== NCU03425 – Threonine synthase in Neurospora crassa ==

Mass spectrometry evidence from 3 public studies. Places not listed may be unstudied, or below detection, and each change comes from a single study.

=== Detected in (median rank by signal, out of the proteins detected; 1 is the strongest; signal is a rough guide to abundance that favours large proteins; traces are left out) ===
conidia | no. 220 of 3600 (1 study)
cultured cells | no. 290 of 3200 (2 studies, 260 to 320)
mycelium | no. 430 of 3600 (1 study)